## Interactors of FLAG-tagged TEBP-1 in nuclease-treated Caenorhabditis elegans embryo extracts

TEBP-1 is a double-stranded telomeric DNA-binding protein in C. elegans. It was immunoprecipitated with anti-FLAG antibody from embryo extracts of a strain carrying TEBP-1::3xFLAG, and the precipitate was compared with the same pulldown from untagged wild-type N2 embryos. The extracts were treated with a nuclease to remove nucleic acids, so co-purifying proteins should reflect protein-protein contacts rather than bridging through DNA or RNA.

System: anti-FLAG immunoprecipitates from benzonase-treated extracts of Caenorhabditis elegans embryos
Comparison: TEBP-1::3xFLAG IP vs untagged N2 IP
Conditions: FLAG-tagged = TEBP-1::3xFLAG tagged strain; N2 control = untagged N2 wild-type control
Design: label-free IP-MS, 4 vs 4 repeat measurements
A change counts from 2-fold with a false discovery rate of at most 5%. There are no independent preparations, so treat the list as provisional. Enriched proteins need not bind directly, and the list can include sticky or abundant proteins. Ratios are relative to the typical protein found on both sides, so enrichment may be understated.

Of 573 proteins tested, 12 were enriched.

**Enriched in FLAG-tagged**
WBGene00011047: 29×, 4/4 agree; pot-1 (Protection of telomeres homolog 1): 10×, 4/4 agree; WBGene00007554 (Serine\/threonine protein phosphatase 2A regulatory subunit): 4.6×, 4/4 agree; WBGene00004444: 3.8×, 4/4 agree; ima-2 (Importin subunit alpha-2): 2.7×, 4/4 agree; rpl-23 (Large ribosomal subunit protein uL14): 2.4×, 4/4 agree; let-92 (Serine/threonine-protein phosphatase 2A catalytic subunit): 2.3×, 4/4 agree; rpl-35A (Large ribosomal subunit protein eL33): 2.3×, 4/4 agree; WBGene00009006 (Phosphoacetylglucosamine mutase): 2.1×, 4/4 agree; his-1 (Histone H4): 2×, 4/4 agree.

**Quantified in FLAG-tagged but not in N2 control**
pot-2 (Protection of telomeres homolog 2): 4/4 replicates; WBGene00045237: 4/4 replicates.

The bait (WBGene00011047) is the most enriched protein, and the single-stranded telomere binders POT-1 and POT-2 co-purify with it even after nuclease treatment. The much smaller enrichment of ribosomal proteins and histone H4 is typical of sticky, abundant background in embryo pulldowns.